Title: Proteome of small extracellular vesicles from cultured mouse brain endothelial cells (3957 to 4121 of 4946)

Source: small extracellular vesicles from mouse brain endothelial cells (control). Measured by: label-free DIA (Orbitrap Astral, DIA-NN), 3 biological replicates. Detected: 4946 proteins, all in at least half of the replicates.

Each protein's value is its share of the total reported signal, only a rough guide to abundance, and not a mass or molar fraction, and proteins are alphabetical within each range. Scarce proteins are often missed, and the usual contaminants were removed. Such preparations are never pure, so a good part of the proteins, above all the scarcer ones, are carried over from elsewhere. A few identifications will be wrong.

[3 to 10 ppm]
{"gene_name": "Abhd6", "protein": "Monoacylglycerol lipase ABHD6", "known_location": "late endosome membrane and lysosome"}
{"gene_name": "Abi2", "protein": "Abl interactor 2", "known_location": "cell projection and lamellipodium"}
{"gene_name": "Acin1", "protein": "Apoptotic chromatin condensation inducer in the nucleus", "known_location": "nucleus and nucleoplasm"}
{"gene_name": "Acsf3", "protein": "Malonate--CoA ligase ACSF3, mitochondrial", "known_location": "mitochondrion"}
{"gene_name": "Adarb1", "protein": "Double-stranded RNA-specific editase 1", "known_location": "nucleus and nucleolus"}
{"gene_name": "Ankhd1", "protein": "Ankyrin repeat and KH domain containing 1", "known_location": ""}
{"gene_name": "Ap3s1", "protein": "AP-3 complex subunit sigma-1", "known_location": "Golgi and cytoplasmic vesicle membrane"}
{"gene_name": "Ap3s2", "protein": "AP-3 complex subunit sigma-2", "known_location": "Golgi and cytoplasmic vesicle membrane"}
{"gene_name": "Ap5m1", "protein": "AP-5 complex subunit mu-1", "known_location": "cytoplasm and cytosol"}
{"gene_name": "Apol9a", "protein": "Apol9a protein", "known_location": ""}
{"gene_name": "Arid1a", "protein": "AT-rich interactive domain-containing protein 1A", "known_location": "nucleus"}
{"gene_name": "Arid2", "protein": "AT-rich interactive domain-containing protein 2", "known_location": "nucleus"}
{"gene_name": "Arrb1", "protein": "Beta-arrestin-1", "known_location": "cytoplasm and nucleus"}
{"gene_name": "As3mt", "protein": "Arsenite methyltransferase", "known_location": "cytoplasm and cytosol"}
{"gene_name": "Asrgl1", "protein": "Isoaspartyl peptidase/L-asparaginase", "known_location": "cytoplasm"}
{"gene_name": "Atl1", "protein": "Atlastin-1", "known_location": "endoplasmic reticulum and Golgi"}
{"gene_name": "Atp5pb", "protein": "ATP synthase peripheral stalk subunit b, mitochondrial", "known_location": "mitochondrion"}
{"gene_name": "Bcl2l11", "protein": "Bcl-2-like protein 11", "known_location": "membrane and mitochondrion"}
{"gene_name": "Bud31", "protein": "Protein BUD31 homolog", "known_location": "nucleus"}
{"gene_name": "Ca13", "protein": "Carbonic anhydrase 13", "known_location": ""}
{"gene_name": "Cbfb", "protein": "Core-binding factor subunit beta", "known_location": "nucleus"}
{"gene_name": "Ccar1", "protein": "Cell division cycle and apoptosis regulator protein 1", "known_location": "cytoplasm and perinuclear region"}
{"gene_name": "Ccnb1", "protein": "G2/mitotic-specific cyclin-B1", "known_location": "cytoplasm and nucleus"}
{"gene_name": "Cfap36", "protein": "Cilia- and flagella-associated protein 36", "known_location": "nucleus and cytoplasm"}
{"gene_name": "Chpf2", "protein": "Hexosyltransferase", "known_location": ""}
{"gene_name": "Chst7", "protein": "Carbohydrate sulfotransferase 7", "known_location": "Golgi"}
{"gene_name": "Cks2", "protein": "Cyclin-dependent kinases regulatory subunit 2", "known_location": ""}
{"gene_name": "Clip2", "protein": "CAP-Gly domain-containing linker protein 2", "known_location": "cytoplasm and cytoskeleton"}
{"gene_name": "Clpb", "protein": "Mitochondrial disaggregase", "known_location": "mitochondrion"}
{"gene_name": "Cnnm4", "protein": "Metal transporter CNNM4", "known_location": "cell membrane"}
{"gene_name": "Cnpy2", "protein": "Protein canopy homolog 2", "known_location": "endoplasmic reticulum"}
{"gene_name": "Col9a1", "protein": "Collagen alpha-1(IX) chain", "known_location": "secreted and extracellular space"}
{"gene_name": "Commd6", "protein": "COMM domain-containing protein 6", "known_location": "nucleus and cytoplasm"}
{"gene_name": "Cops7b", "protein": "COP9 signalosome complex subunit 7b", "known_location": "cytoplasm and nucleus"}
{"gene_name": "Cpped1", "protein": "Serine/threonine-protein phosphatase CPPED1", "known_location": "cytoplasm"}
{"gene_name": "Cps1", "protein": "Carbamoyl-phosphate synthase [ammonia], mitochondrial", "known_location": "mitochondrion and nucleus"}
{"gene_name": "Crybg3", "protein": "Beta/gamma crystallin domain-containing protein 3", "known_location": ""}
{"gene_name": "Csnk1e", "protein": "Casein kinase I isoform epsilon", "known_location": "cytoplasm and nucleus"}
{"gene_name": "Dcn", "protein": "Decorin", "known_location": "secreted and extracellular space"}
{"gene_name": "Dcps", "protein": "m7GpppX diphosphatase", "known_location": "cytoplasm and nucleus"}
{"gene_name": "Ddx27", "protein": "Probable ATP-dependent RNA helicase DDX27", "known_location": "nucleus and nucleolus"}
{"gene_name": "Dennd4c", "protein": "DENN domain-containing protein 4C", "known_location": "cytoplasmic vesicle membrane and cell membrane"}
{"gene_name": "Denr", "protein": "Density-regulated protein", "known_location": "cytoplasm"}
{"gene_name": "Ears2", "protein": "Nondiscriminating glutamyl-tRNA synthetase EARS2, mitochondrial", "known_location": "mitochondrion"}
{"gene_name": "Eef1akmt2", "protein": "EEF1A lysine methyltransferase 2", "known_location": "cytoplasm and nucleus"}
{"gene_name": "Emc2", "protein": "ER membrane protein complex subunit 2", "known_location": "endoplasmic reticulum"}
{"gene_name": "Epb41l5", "protein": "Band 4.1-like protein 5", "known_location": "cytoplasm and cell junction"}
{"gene_name": "Fbxl20", "protein": "F-box/LRR-repeat protein 20", "known_location": "cytoplasm"}
{"gene_name": "Fbxl8", "protein": "F-box/LRR-repeat protein 8", "known_location": ""}
{"gene_name": "Fbxo7", "protein": "F-box only protein 7", "known_location": "cytoplasm and nucleus"}
{"gene_name": "Fez2", "protein": "Fasciculation and elongation protein zeta-2", "known_location": ""}
{"gene_name": "Filip1l", "protein": "Filamin A-interacting protein 1-like", "known_location": "cytoplasm and membrane"}
{"gene_name": "Fnbp1", "protein": "Formin-binding protein 1", "known_location": "cytoplasm and cytoskeleton"}
{"gene_name": "Fto", "protein": "Alpha-ketoglutarate-dependent dioxygenase FTO", "known_location": "nucleus and cytoplasm"}
{"gene_name": "Galns", "protein": "N-acetylgalactosamine-6-sulfatase", "known_location": "lysosome"}
{"gene_name": "Gdpd1", "protein": "Lysophospholipase D GDPD1", "known_location": "cytoplasm and membrane"}
{"gene_name": "Gins2", "protein": "DNA replication complex GINS protein PSF2", "known_location": "nucleus and chromosome"}
{"gene_name": "Gltp", "protein": "Glycolipid transfer protein", "known_location": "cytoplasm"}
{"gene_name": "Glyr1", "protein": "Cytokine-like nuclear factor N-PAC", "known_location": "nucleus and chromosome"}
{"gene_name": "Gmpr2", "protein": "GMP reductase 2", "known_location": ""}
{"gene_name": "Gpr137b", "protein": "Integral membrane protein GPR137B", "known_location": "lysosome"}
{"gene_name": "Gtf3c5", "protein": "General transcription factor 3C polypeptide 5", "known_location": "nucleus"}
{"gene_name": "Guk1", "protein": "Guanylate kinase", "known_location": "photoreceptor inner segment and cytoplasm"}
{"gene_name": "Gypc", "protein": "Glycophorin-C", "known_location": "cell membrane"}
{"gene_name": "Heatr6", "protein": "HEAT repeat-containing protein 6", "known_location": ""}
{"gene_name": "Hid1", "protein": "Protein HID1", "known_location": "cytoplasm and Golgi"}
{"gene_name": "Hip1r", "protein": "Huntingtin-interacting protein 1-related protein", "known_location": "cytoplasm and perinuclear region"}
{"gene_name": "Hirip3", "protein": "HIRA-interacting protein 3", "known_location": "nucleus"}
{"gene_name": "Hsd17b11", "protein": "Estradiol 17-beta-dehydrogenase 11", "known_location": "endoplasmic reticulum and lipid droplet"}
{"gene_name": "Ica1", "protein": "Islet cell autoantigen 1", "known_location": "cytoplasm and cytosol"}
{"gene_name": "Ino80", "protein": "Chromatin-remodeling ATPase INO80", "known_location": "cytoplasm and nucleus"}
{"gene_name": "Ints10", "protein": "Integrator complex subunit 10", "known_location": "nucleus"}
{"gene_name": "Kif3a", "protein": "Kinesin-like protein KIF3A", "known_location": "cytoplasm and cytoskeleton"}
{"gene_name": "Lig3", "protein": "DNA ligase 3", "known_location": "nucleus"}
{"gene_name": "Lrp5", "protein": "Low-density lipoprotein receptor-related protein 5", "known_location": "membrane and endoplasmic reticulum"}
{"gene_name": "Lrrc58", "protein": "Leucine-rich repeat-containing protein 58", "known_location": ""}
{"gene_name": "Lztfl1", "protein": "Leucine zipper transcription factor-like protein 1", "known_location": "cytoplasm"}
{"gene_name": "Mamdc2", "protein": "MAM domain-containing protein 2", "known_location": "secreted and extracellular space"}
{"gene_name": "Mark3", "protein": "MAP/microtubule affinity-regulating kinase 3", "known_location": "cell membrane and cell projection"}
{"gene_name": "Mdp1", "protein": "Magnesium-dependent phosphatase 1", "known_location": ""}
{"gene_name": "Med17", "protein": "Mediator of RNA polymerase II transcription subunit 17", "known_location": "nucleus"}
{"gene_name": "Med20", "protein": "Mediator of RNA polymerase II transcription subunit 20", "known_location": "nucleus"}
{"gene_name": "Men1", "protein": "Menin", "known_location": "nucleus"}
{"gene_name": "Mgat4b", "protein": "Alpha-1,3-mannosyl-glycoprotein 4-beta-N-acetylglucosaminyltransferase B", "known_location": "Golgi"}
{"gene_name": "Mgrn1", "protein": "E3 ubiquitin-protein ligase MGRN1", "known_location": "early endosome and cytoplasm"}
{"gene_name": "Mical3", "protein": "[F-actin]-monooxygenase MICAL3", "known_location": "cytoplasm and cell cortex"}
{"gene_name": "Mmp11", "protein": "Stromelysin-3", "known_location": "secreted and extracellular space"}
{"gene_name": "Mmp3", "protein": "Stromelysin-1", "known_location": "secreted and extracellular space"}
{"gene_name": "Morc2a", "protein": "ATPase MORC2A", "known_location": "nucleus and cytoplasm"}
{"gene_name": "Mospd2", "protein": "Motile sperm domain-containing protein 2", "known_location": "endoplasmic reticulum"}
{"gene_name": "Mpi", "protein": "Mannose-6-phosphate isomerase", "known_location": "cytoplasm"}
{"gene_name": "Mrpl13", "protein": "Large ribosomal subunit protein uL13m", "known_location": "mitochondrion"}
{"gene_name": "Mrps2", "protein": "Small ribosomal subunit protein uS2m", "known_location": "mitochondrion"}
{"gene_name": "Mtmr1", "protein": "Phosphatidylinositol-3-phosphate phosphatase MTMR1", "known_location": "cell membrane and cytoplasm"}
{"gene_name": "Mtmr6", "protein": "Phosphatidylinositol-3,5-bisphosphate 3-phosphatase MTMR6", "known_location": "cytoplasm and endoplasmic reticulum"}
{"gene_name": "Mtmr9", "protein": "Myotubularin-related protein 9", "known_location": "cytoplasm and cell projection"}
{"gene_name": "Myd88", "protein": "Myeloid differentiation primary response protein MyD88", "known_location": "cytoplasm and nucleus"}
{"gene_name": "Naa40", "protein": "N-alpha-acetyltransferase 40", "known_location": "cytoplasm and nucleus"}
{"gene_name": "Naaa", "protein": "N-acylethanolamine-hydrolyzing acid amidase", "known_location": "lysosome and membrane"}
{"gene_name": "Nae1", "protein": "NEDD8-activating enzyme E1 regulatory subunit", "known_location": "cell membrane"}
{"gene_name": "Ncdn", "protein": "Neurochondrin", "known_location": "cytoplasm and cytosol"}
{"gene_name": "Ndrg3", "protein": "Protein NDRG3", "known_location": ""}
{"gene_name": "Nip7", "protein": "60S ribosome subunit biogenesis protein NIP7 homolog", "known_location": "nucleus and nucleolus"}
{"gene_name": "Nle1", "protein": "Notchless protein homolog 1", "known_location": "nucleus and nucleolus"}
{"gene_name": "Nlgn4l", "protein": "Neuroligin 4-like", "known_location": "cell membrane and postsynaptic cell membrane"}
{"gene_name": "Nol10", "protein": "Nucleolar protein 10", "known_location": "nucleus and nucleolus"}
{"gene_name": "Nol9", "protein": "Polynucleotide 5'-hydroxyl-kinase NOL9", "known_location": "nucleus and nucleolus"}
{"gene_name": "Nudt16l1", "protein": "Tudor-interacting repair regulator protein", "known_location": "nucleus"}
{"gene_name": "Odc1", "protein": "Ornithine decarboxylase", "known_location": ""}
{"gene_name": "Pak3", "protein": "Serine/threonine-protein kinase PAK 3", "known_location": "cytoplasm"}
{"gene_name": "Pdha1", "protein": "Pyruvate dehydrogenase E1 component subunit alpha, somatic form, mitochondrial", "known_location": "mitochondrion"}
{"gene_name": "Pih1d1", "protein": "PIH1 domain-containing protein 1", "known_location": "nucleus"}
{"gene_name": "Ppp3cb", "protein": "Serine/threonine-protein phosphatase 2B catalytic subunit beta isoform", "known_location": "cytoplasm"}
{"gene_name": "Ppwd1", "protein": "Peptidylprolyl isomerase domain and WD repeat-containing protein 1", "known_location": "nucleus"}
{"gene_name": "Prpf38b", "protein": "Pre-mRNA-splicing factor 38B", "known_location": "nucleus"}
{"gene_name": "Psip1", "protein": "PC4 and SFRS1-interacting protein", "known_location": "nucleus"}
{"gene_name": "Ptpn6", "protein": "Tyrosine-protein phosphatase non-receptor type 6", "known_location": "cytoplasm and nucleus"}
{"gene_name": "Ptprd", "protein": "Receptor-type tyrosine-protein phosphatase delta", "known_location": "membrane"}
{"gene_name": "Pwp1", "protein": "Periodic tryptophan protein 1 homolog", "known_location": "nucleus and nucleolus"}
{"gene_name": "Pyroxd1", "protein": "Pyridine nucleotide-disulfide oxidoreductase domain-containing protein 1", "known_location": "nucleus and cytoplasm"}
{"gene_name": "Rab6b", "protein": "Ras-related protein Rab-6B", "known_location": "Golgi and endoplasmic reticulum"}
{"gene_name": "Rapgef3", "protein": "Rap guanine nucleotide exchange factor 3", "known_location": "cytoplasm and membrane"}
{"gene_name": "Rfc1", "protein": "Replication factor C subunit 1", "known_location": "nucleus"}
{"gene_name": "Rin3", "protein": "Ras and Rab interactor 3", "known_location": "cytoplasm and cytoplasmic vesicle"}
{"gene_name": "Ripk1", "protein": "Receptor-interacting serine/threonine-protein kinase 1", "known_location": "cytoplasm and cell membrane"}
{"gene_name": "Rnf11", "protein": "RING finger protein 11", "known_location": "early endosome and recycling endosome"}
{"gene_name": "Rnf123", "protein": "E3 ubiquitin-protein ligase RNF123", "known_location": "cytoplasm"}
{"gene_name": "Rpp25l", "protein": "Ribonuclease P protein subunit p25-like protein", "known_location": "nucleus"}
{"gene_name": "Rufy1", "protein": "RUN and FYVE domain-containing protein 1", "known_location": "early endosome membrane"}
{"gene_name": "Sbno1", "protein": "Protein strawberry notch homolog 1", "known_location": "nucleus"}
{"gene_name": "Sema3f", "protein": "Semaphorin-3F", "known_location": "secreted"}
{"gene_name": "Sfr1", "protein": "Swi5-dependent recombination DNA repair protein 1 homolog", "known_location": "nucleus"}
{"gene_name": "Slc29a3", "protein": "Equilibrative nucleoside transporter 3", "known_location": "lysosome and late endosome membrane"}
{"gene_name": "Slc30a7", "protein": "Zinc transporter 7", "known_location": "Golgi and cytoplasmic vesicle"}
{"gene_name": "Slc5a6", "protein": "Sodium-dependent multivitamin transporter", "known_location": "cell membrane and apical cell membrane"}
{"gene_name": "Smarcd1", "protein": "SWI/SNF-related matrix-associated actin-dependent regulator of chromatin subfamily D member 1", "known_location": "nucleus"}
{"gene_name": "Smpd1", "protein": "Sphingomyelin phosphodiesterase", "known_location": "lysosome and lipid droplet"}
{"gene_name": "Smyd3", "protein": "Histone-lysine N-methyltransferase SMYD3", "known_location": "cytoplasm and nucleus"}
{"gene_name": "Snrpb2", "protein": "U2 small nuclear ribonucleoprotein B''", "known_location": "nucleus"}
{"gene_name": "Spart", "protein": "Spartin", "known_location": "cytoplasm and midbody"}
{"gene_name": "Sppl2a", "protein": "Signal peptide peptidase-like 2A", "known_location": "late endosome membrane and lysosome"}
{"gene_name": "Srp14", "protein": "Signal recognition particle 14 kDa protein", "known_location": "cytoplasm"}
{"gene_name": "Ssu72", "protein": "RNA polymerase II subunit A C-terminal domain phosphatase SSU72", "known_location": "nucleus and cytoplasm"}
{"gene_name": "Stt3b", "protein": "Dolichyl-diphosphooligosaccharide--protein glycosyltransferase subunit STT3B", "known_location": "endoplasmic reticulum"}
{"gene_name": "Ten1", "protein": "CST complex subunit TEN1", "known_location": "nucleus and chromosome"}
{"gene_name": "Terf2", "protein": "Telomeric repeat-binding factor 2", "known_location": "nucleus and chromosome"}
{"gene_name": "Tigar", "protein": "Fructose-2,6-bisphosphatase TIGAR", "known_location": "cytoplasm and nucleus"}
{"gene_name": "Timm44", "protein": "Mitochondrial import inner membrane translocase subunit TIM44", "known_location": "mitochondrion"}
{"gene_name": "Tle1", "protein": "Transducin-like enhancer protein 1", "known_location": "nucleus and cytoplasm"}
{"gene_name": "Tm9sf2", "protein": "Transmembrane 9 superfamily member 2", "known_location": "endosome membrane and Golgi"}
{"gene_name": "Tmem51", "protein": "Transmembrane protein 51", "known_location": "membrane"}
{"gene_name": "Tmem9", "protein": "Proton-transporting V-type ATPase complex assembly regulator TMEM9", "known_location": "lysosome and late endosome membrane"}
{"gene_name": "Tomm22", "protein": "Mitochondrial import receptor subunit TOM22 homolog", "known_location": "mitochondrion"}
{"gene_name": "Trappc11", "protein": "Trafficking protein particle complex subunit 11", "known_location": "Golgi"}
{"gene_name": "Trmt2a", "protein": "tRNA (uracil-5-)-methyltransferase homolog A", "known_location": "cytoplasm and cytosol"}
{"gene_name": "Ttc7a", "protein": "Tetratricopeptide repeat protein 7A", "known_location": "cytoplasm and cell membrane"}
{"gene_name": "Tti1", "protein": "TELO2-interacting protein 1 homolog", "known_location": "cytoplasm"}
{"gene_name": "Ubac1", "protein": "Ubiquitin-associated domain-containing protein 1", "known_location": "cytoplasm"}
{"gene_name": "Ugcg", "protein": "Ceramide glucosyltransferase", "known_location": "Golgi"}
{"gene_name": "Unc119b", "protein": "Protein unc-119 homolog B", "known_location": "cell projection and cilium"}
{"gene_name": "Unc13d", "protein": "Protein unc-13 homolog D", "known_location": "cytoplasm and membrane"}
{"gene_name": "Vangl1", "protein": "Vang-like protein 1", "known_location": "cell membrane"}
{"gene_name": "Vps26c", "protein": "Vacuolar protein sorting-associated protein 26C", "known_location": "endosome"}
{"gene_name": "Wdr18", "protein": "WD repeat-containing protein 18", "known_location": "nucleus and nucleolus"}
{"gene_name": "Wdr70", "protein": "WD repeat-containing protein 70", "known_location": ""}